RNA-binding protein 33 (Rbm33), Rattus norvegicus

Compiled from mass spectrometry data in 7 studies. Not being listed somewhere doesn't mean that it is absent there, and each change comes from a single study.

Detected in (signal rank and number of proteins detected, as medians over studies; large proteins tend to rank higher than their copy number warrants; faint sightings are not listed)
- heart primordium — rank 2800 of 7200 (1 study)
- primitive heart tube — rank 3500 of 7100 (1 study)
- R28 cells — rank 2900 of 4200 (1 study)
- bone marrow mesenchymal stromal cells — rank 5100 of 7300 (1 study)
- INS-1E cells — rank 6500 of 10000 (1 study)

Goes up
- 3 days of differentiation vs undifferentiated myoblasts — membrane-enriched fraction of rat L6 myoblast cell line differentiated into myotubes — 1.3-fold (n=3)
- 7-day myotubes vs undifferentiated myoblasts — membrane-enriched fraction of rat L6 myoblast cell line differentiated into myotubes — 1.4-fold (n=3)

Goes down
- 3 h after oleic acid vs before treatment — lung tissue of rats — 2.2-fold (n=3)

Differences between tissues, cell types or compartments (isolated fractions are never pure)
- membrane fraction vs total lysate — Rattus norvegicus INS-1E cells — 1.7-fold higher (n=3)

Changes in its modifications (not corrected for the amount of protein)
- S1024 phosphorylation (D3ZTA8): aripiprazole vs untreated — differentiated rat L6 myotubes — 1.6-fold lower (n=4)
- S1024 phosphorylation (D3ZTA8): AICAR and A-769662 vs untreated — differentiated rat L6 myotubes — 2.3-fold lower (n=3)
- S1024 phosphorylation (D3ZTA8): hyperosmotic stress vs untreated — differentiated rat L6 myotubes — 2.5-fold higher (n=3)